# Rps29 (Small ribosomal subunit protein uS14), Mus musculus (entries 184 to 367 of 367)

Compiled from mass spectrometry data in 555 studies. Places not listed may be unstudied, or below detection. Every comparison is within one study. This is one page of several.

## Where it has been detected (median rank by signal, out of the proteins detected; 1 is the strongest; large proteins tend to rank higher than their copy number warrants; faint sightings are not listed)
- kidney tubules: no. 1800 of 6100 (2 studies, 1000 to 2600)
- pre-B cells: no. 1300 of 3100 (1 study)
- LSK hematopoietic stem and progenitor cells: no. 920 of 1500 (1 study)
- cortico-hippocampal neurons: no. 1500 of 3800 (1 study)
- embryonic cerebral cortex: no. 1900 of 6200 (2 studies, 1700 to 2100)
- subcutaneous white adipose tissue: no. 2000 of 6900 (2 studies, 1800 to 2200)
- primary hepatocytes: no. 1700 of 4900 (2 studies, 1300 to 2100)
- testis: no. 2000 of 7200 (5 studies, 1600 to 3800)
- left ventricle: no. 1700 of 4900 (3 studies, 1400 to 1900)
- Ba/F3 cells: no. 1700 of 4900 (3 studies, 1200 to 1700)
- AML cells: no. 1900 of 5600 (1 study)
- striatum: no. 2000 of 6100 (6 studies, 620 to 4100)
- brain: no. 2000 of 6100 (23 studies, middle half 1300 to 3200)
- LLC cells: no. 1900 of 5500 (1 study)
- calvaria: no. 1700 of 4600 (1 study)
- kidney glomerulus: no. 2500 of 8800 (1 study)
- C2C12 cells: no. 2100 of 6100 (2 studies, 280 to 4000)
- astrocytes: no. 2200 of 6800 (2 studies, 330 to 4200)
- hippocampus: no. 1900 of 4900 (20 studies, middle half 1200 to 2600)
- lymph node T cells: no. 2400 of 7000 (1 study)
- activated B cells: no. 2500 of 7800 (2 studies, 1700 to 3300)
- cortical neurons: no. 2100 of 5500 (7 studies, 600 to 4900)
- activated CD4+ T cells: no. 2000 of 4600 (2 studies, 1900 to 2000)
- 3T3-L1 adipocytes: no. 1600 of 3000 (1 study)
- NSC-34 cells: no. 2300 of 6300 (1 study)
- adipose tissue: no. 2400 of 6500 (1 study)
- alveolar type 2 cells: no. 1800 of 3700 (1 study)
- spleen B cells: no. 2300 of 5900 (2 studies, 1800 to 2700)
- fibroblasts: no. 2400 of 6400 (2 studies, 1900 to 2900)
- activated splenocytes: no. 2100 of 5000 (1 study)
- rectus femoris muscle: no. 1600 of 2700 (1 study)
- heart infarct border zone: no. 1700 of 2900 (1 study)
- cardiomyocytes: no. 2500 of 5800 (2 studies, 1000 to 3900)
- round spermatids: no. 2500 of 6100 (2 studies, 1400 to 3700)
- spinal cord neural stem cells: no. 2400 of 5400 (1 study)
- left atrium: no. 2500 of 5500 (1 study)
- B cells: no. 2600 of 6000 (1 study)
- peripheral nerve: no. 1800 of 2900 (1 study)
- naive CD8+ T cells: no. 2300 of 4700 (2 studies, 2200 to 2500)
- muscle satellite cells: no. 1800 of 2700 (1 study)
- right atrium: no. 2600 of 5500 (1 study)
- corpus callosum: no. 2500 of 5100 (2 studies, 1600 to 3400)
- B16 cells: no. 2700 of 5600 (1 study)
- cortical astrocytes: no. 2900 of 6500 (1 study)
- hippocampal CA pyramidal cell layer: no. 2300 of 3800 (1 study)
- full-grown oocytes: no. 2200 of 3400 (1 study)
- circle of Willis: no. 2400 of 4000 (1 study)
- hematopoietic stem cells: no. 2700 of 4900 (2 studies, 560 to 4800)
- synovial fluid cells: no. 2200 of 3100 (1 study)
- prefrontal cortex: no. 2800 of 5100 (1 study)
- hepatoma cells: no. 3700 of 8600 (1 study)
- bone marrow neutrophils: no. 2500 of 4000 (3 studies, 1000 to 2600)
- muscle-tendon junction: no. 2400 of 3400 (1 study)
- NCU10K cells: no. 2500 of 3600 (1 study)
- hippocampal graft (Homo sapiens with Mus musculus): no. 3600 of 7600 (1 study)
- T-cell blasts: no. 2800 of 4100 (1 study)
- liver sinusoidal endothelial cells: no. 3500 of 6500 (1 study)
- lung fibroblasts: no. 4800 of 7100 (1 study)
- thalamus: no. 6100 of 8800 (1 study)

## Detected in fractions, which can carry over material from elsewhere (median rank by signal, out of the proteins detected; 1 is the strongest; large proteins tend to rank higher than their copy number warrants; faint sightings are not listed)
- kidney, nuclear extract: no. 170 of 7200 (1 study)
- cortical neuron soma, soma: no. 170 of 5800 (1 study)
- GT1-7 cells, mitochondria: no. 140 of 3400 (1 study)
- GT1-7 cells, light organelle pellet: no. 150 of 3500 (1 study)
- liver, nuclear extract: no. 210 of 6500 (1 study)
- induced regulatory T cells, cell surface: no. 140 of 2400 (1 study)
- cancer-associated fibroblasts, culture medium: no. 160 of 3400 (1 study)
- forebrain, ribosome-enriched fraction: no. 63 of 400 (1 study)
- neocortex, polysomes: no. 160 of 2000 (1 study)
- embryonic stem cells, ribosome-associated proteins: no. 110 of 730 (1 study)
- embryonic tissues, ribosomes: no. 100 of 570 (1 study)
- pluripotent stem cells, chromatin: no. 320 of 5600 (1 study)
- brown adipocytes, mitochondria: no. 250 of 3200 (1 study)
- iKras PDAC cells, OOPS organic phase: no. 240 of 2600 (1 study)
- Engelbreth-Holm-Swarm sarcoma, extracellular matrix: no. 200 of 1600 (1 study)
- embryonic stem cells, ribosome pellet: no. 140 of 730 (1 study)
- lung, nuclear extract: no. 460 of 7400 (1 study)
- bone marrow, cytoplasm: no. 460 of 7300 (1 study)
- inferior colliculus, synaptosome-enriched P2 fraction: no. 380 of 4700 (1 study)
- hepatic stellate cells, cytosol: no. 350 of 3100 (1 study)
- neocortex, 80S ribosomes: no. 320 of 2200 (1 study)
- brain, extracellular vesicles: no. 430 of 3700 (1 study)
- Neuro-2a cells, soluble fraction: no. 250 of 1300 (1 study)
- Neuro-2a cells, insoluble fraction: no. 210 of 800 (1 study)
- J774 macrophages, light membranes: no. 440 of 3100 (1 study)
- cerebral cortex, cytosol: no. 720 of 8200 (1 study)
- mesothelial cells, membranes: no. 700 of 6000 (1 study)
- cortical neurons, membranes: no. 420 of 2100 (1 study)
- testis, 80S ribosomes: no. 340 of 1300 (1 study)
- frontal cortex, synaptosomes: no. 530 of 3100 (1 study)
- liver, membranes: no. 560 of 3500 (1 study)
- brain, pericentric heterochromatin: no. 520 of 2800 (1 study)
- liver, mitochondria: no. 440 of 2000 (1 study)
- mesothelial cells, cytosol: no. 700 of 4200 (1 study)
- small intestinal epithelial cells, membranes: no. 870 of 6400 (1 study)
- small intestinal epithelial cells, cytosol: no. 780 of 4900 (1 study)
- embryonic stem cells, nucleus: no. 730 of 4200 (3 studies, 680 to 1200)
- bone marrow-derived dendritic cells, phagosomes: no. 570 of 2300 (1 study)
- hippocampus, cytosol: no. 1100 of 7800 (1 study)
- hepatic stellate cells, membranes: no. 800 of 3900 (1 study)
- embryonic stem cells, mitotic chromosomes: no. 730 of 3100 (1 study)
- embryonic stem cells, cytosol: no. 770 of 3300 (1 study)
- hippocampus, synaptosomes: no. 1100 of 5600 (2 studies, 670 to 1500)
- bone marrow, membranes: no. 1300 of 8500 (1 study)
- embryonic stem cells, chromatin: no. 820 of 2900 (1 study)
- spinal cord, insoluble fraction: no. 1100 of 3800 (1 study)
- cerebral cortex, synaptosomes: no. 1700 of 8100 (1 study)

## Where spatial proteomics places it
- ribosome: kidney, liver, tibialis anterior muscle

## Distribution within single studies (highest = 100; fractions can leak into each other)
- thymus 100, spleen 61, lung 37
- blastocyst 100, morula 76, 8-cell embryo 43, late 1-cell embryo 41, down to 4-cell embryo 28
- liver 100, kidney 58, brain 39
- dorsal root ganglion 100, paw skin 57, dorsal spinal cord 25, sciatic nerve 11
- fractions of neural stem cells: cytosol 100, whole 50, nucleus 25
- fractions of 4T1 cells: 2800 g pellet 100, small extracellular vesicles 44, large extracellular vesicles 44, blebbisomes 4

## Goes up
- splenic follicular B cells from mice, sorted and activated in culture with anti-IgM and IL-4 for 24 h; Myc knockout vs control: 1.6x (n=3)
- CD19+ B cells sorted from lymph nodes of adult C57BL/6 mice; LPS and IL-4 (24 h) vs naive: 1.8x (n=3)
- B cells purified from lymph nodes of adult C57BL/6 mice; anti-CD40 + IL-4 (40 h) vs naive: 2.1x (n=3)
- B cells purified from lymph nodes of adult C57BL/6 mice; anti-IgM + anti-CD40 (40 h) vs naive: 1.6x (n=3)
- B cells purified from lymph nodes of adult C57BL/6 mice; anti-IgM + anti-CD40 + IL-4 (40 h) vs naive: 2x (n=3)
- B cells purified from lymph nodes of adult C57BL/6 mice; anti-IgM + IL-4 (40 h) vs naive: 2.3x (n=3)
- membrane fraction of bone marrow cells from INR leukemic mice co-cultured with bone marrow endothelial cells; Compound 27 Elovl1 inhibitor (7 days) vs vehicle: 3.5x (n=3)
- bone marrow-derived macrophages from mice; LPS (24 h) vs untreated, wild type: 2x (n=3)
- bone marrow-derived macrophages from mice; LPS (48 h) vs untreated, wild type: 1.9x (n=3)
- cortex and hippocampus of mouse brain; Lamp2a knockout vs wild type: 1.8x (n=3)
- CD8+ T cells from wild-type mice; CD3/CD28 stimulation for 48 h vs not stimulated, Foxk1 knockout: 2.2x (n=4)
- decellularized extracellular matrix of colon from mice; DSS colitis day 80 vs healthy: 1.5x (n=5)
- mouse embryonic stem cell-derived gastruloids; 48 h vs 0 h: 1.7x (n=3)
- mouse embryonic stem cell-derived gastruloids; 72 h vs 0 h: 1.8x (n=3)
- mouse embryonic stem cell-derived gastruloids; 96 h vs 0 h: 2.4x (n=3)
- mouse embryonic stem cell-derived gastruloids; 120 h vs 0 h: 2.4x (n=3)
- immortalized mouse macrophages (wild type); LPS (6 h) vs untreated: 1.5x (n=3)
- immortalized mouse macrophages (wild type); LPS (24 h) vs untreated: 1.5x (n=3)
- immortalized mouse macrophages with CRISPR MARCKS knockout; LPS (6 h) vs untreated, in MARCKS knockout cells: 2.5x (n=3)
- immortalized mouse macrophages with CRISPR MARCKS knockout; LPS (24 h) vs untreated, in MARCKS knockout cells: 1.7x (n=3)
- liver of BALB/c nude mice; SEKI melanoma xenograft cachexia vs tumour-free controls, females: 1.4x (n=2)
- CD11b-positive microglia isolated from cerebrum of mice; APP NL-G-F knock-in vs wild type, 12 months old: 1.5x (n=3)
- mouse oocytes and preimplantation embryos; morula vs 8-cell embryo: 1.8x (n=3)
- naive CD4+ T cells purified from spleens of mice; 24 h activation with anti-CD3/CD28 vs resting, young mice: 2.1x (n=3)
- mouse NIH-3T3 fibroblasts; valinomycin vs vehicle: 1.5x (n=3)
- sorted male germ cells from mouse testis; early diplotene vs late pachytene spermatocytes: 2.8x (n=3)
- flow-sorted splenic CD4+ T cells from Plasmodium chabaudi-infected mice at day 6 of infection; activated (CD11a-positive) vs control (CD11a-negative) CD4+ T cells, in P2rx7 knockout mice: 2.1x (n=3)
- visceral white adipose tissue of adult male C57BL/6 mice; high-fat diet vs control diet: 1.6x (n=6)

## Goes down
- primary B cells from mouse lymph nodes; activated vs naive: 1.7x (n=3)
- mouse Ba/F3 cells expressing FLT3-ITD with the insertion in the juxtamembrane domain; quizartinib (24 h) vs untreated: 1.5x (n=4)
- interscapular brown adipose tissue of mice; high-fat diet vs normal chow diet: 1.3x (n=4)
- isolated colonic epithelial cells of mice; Citrobacter rodentium infection (14 days) vs uninfected, in epithelial Dhps-deleted mice: 1.9x (n=3)
- cultured dorsal root ganglion explants of adult wild-type mice; oxaliplatin (25 uM, 48 h) vs vehicle: 1.5x (n=4)
- mouse embryonic fibroblasts and early iPSC colonies during reprogramming with Yamanaka factors; CYLD-deficient vs wild-type, day 3 of reprogramming: 1.8x (n=3)
- mouse embryonic fibroblasts and early iPSC colonies during reprogramming with Yamanaka factors; CYLD-deficient vs wild-type, day 4 of reprogramming: 2.2x (n=3)
- mouse E14 embryonic stem cells cultured without feeders; hypoxia (2% O2, 7 days) vs normoxia (20% O2): 1.5x (n=2)
- mouse EPP2 pancreatic cancer cells with doxycycline-induced Cas9; Elp3 knockout vs control, both with 50 nM rapamycin: 1.9x (n=5)
- mouse EPP2 pancreatic cancer cells with doxycycline-induced Cas9; 50 nM rapamycin (40 h) vs DMSO in Elp3 knockout cells: 1.9x (n=5)
- primary hepatocytes isolated from mouse liver, cultured; Lrrc58 siRNA B vs scramble siRNA: 2.2x (n=5)
- mouse HL-1 cardiomyocyte cells; hypoxia (10% O2) 48 h vs normoxia: 2.3x (n=3)
- neutrophils differentiated from mouse Hoxb8 cells for 4 days vs mouse Hoxb8 cell-derived progenitors, before differentiation; day 4 neutrophils vs day 0 progenitors, control cells: 12x (n=3)
- mini-gut organoids grown from mouse Lgr5+ intestinal stem cells in Matrigel; differentiated enterocyte-like state (Wnt inhibition with IWP-2) vs crypt-like state (Wnt stimulation with CHIR99021): 1.5x (n=3)
- mini-gut organoids grown in Matrigel from mouse Lgr5+ intestinal stem cells; differentiated (Wnt inhibition, IWP-2) vs crypt-like (Wnt stimulation, CHIR99021): 1.5x (n=3)
- kidney of male mice; ischemia-reperfusion injury vs sham, both on methionine-deprived diet: 1.6x (n=3)
- kidney of male mice; methionine-deprived diet vs control diet, both after ischemia-reperfusion injury: 1.7x (n=3)
- mouse kidney medullary (KM) cells; ethanol vs untreated, in wild-type cells: 1.7x (n=3)
- whole lenses of postnatal day 30 C57BL/6J mice vs whole lenses of postnatal day 1 C57BL/6J mice; postnatal day 30 vs postnatal day 1, wild type: 2x (n=3)
- liver of mice; liver-specific Lonp1 knockout vs wild type: 1.6x (n=3)
- matrix vesicles isolated from extracellular matrix of MC3T3-E1 mouse osteoblast cultures; day 21 vs day 7 of osteogenic differentiation: 2.5x (n=3)
- primary hepatocytes isolated from liver of adult male C57BL/6NTac mice and 2D-cultured vs liver of adult male C57BL/6NTac mice; 24 h 2D culture of primary hepatocytes vs whole liver: 2.7x (n=8)
- sciatic nerve of C57BL/6J mice; 14-week-old vs 4-week-old females: 1.6x (n=3)
- spleen of C57BL/6J mice; 4 weeks vs 1 week of age: 1.5x (n=10)

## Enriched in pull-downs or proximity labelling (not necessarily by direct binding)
- affinity pull-downs from cultured mouse cells; wild-type bait pull-down vs control pull-down: 2.3x (n=3)
- EU-RNA click-chemistry pull-downs from mouse embryonic stem cells; EU-labelled vs no-EU control, 0 h of NANOG degradation: quantified only in EU 0 h (n=3)
- EU-RNA click-chemistry pull-downs from mouse embryonic stem cells; EU-labelled vs no-EU control, 2 h of NANOG degradation: quantified only in EU 2 h (n=3)
- anti-KLF5 and control IgG immunoprecipitations from mouse E14 embryonic stem cells; KLF5 antibody pull-down vs IgG control: quantified only in ESC KLF5 (n=3)
- anti-FLAG pull-downs from nuclear extract of mouse epiblast stem cells; MBD3-3xFLAG pull-down vs untagged control pull-down: quantified only in MBD3-FLAG (n=3)
- phagosome lumen proximity-labeling pull-downs from immortalized mouse bone marrow-derived macrophages; HRP-coated E. coli phagosome labeling vs unlabeled E. coli control: quantified only in HRP E. coli (n=3)
- anti-FLAG pull-downs from crude mitochondria of liver of 13-week-old mice; Tfam-FLAG vs wild-type anti-FLAG pull-down, low-salt buffer: quantified only in FLAG low salt (n=4)
- GST pull-downs from nuclear extracts of livers of adult male C57BL/6N mice; GST-Zfp697 pull-down vs GST alone: 10x (n=3)

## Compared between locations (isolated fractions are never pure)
- Mus musculus; brain capillary fraction vs whole brain lysate: 1.7x higher (n=4)
- Mus musculus; dorsal spinal cord vs dorsal root ganglia: 4x lower (n=6)
- Mus musculus; kidney vs brain: 1.5x higher (n=2)
- Mus musculus nuclear extract; kidney vs liver, ZT7: 1.7x lower (n=3)
- Mus musculus; Lgr5-high cells vs Lgr5-low cells: 1.7x higher (n=12)
- Mus musculus; liver vs brain: 2.5x higher (n=2)
- Mus musculus; lung vs kidney: quantified only in lung (n=3)
- Mus musculus nuclear extract; lung vs liver, ZT7: 2.5x lower (n=3)
- mouse neural stem cells; nucleus vs whole cell input: 2x lower (n=4)
- mouse neural stem cells; nucleus vs cytosol: 4.1x lower (n=4)

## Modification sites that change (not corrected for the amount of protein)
- S9 phosphorylation (P62274): quiescent primary lung fibroblasts from mice, grown to confluence in culture; 32 °C vs 37 °C, both in 350 mOsm/l medium: 1.6x lower (n=2)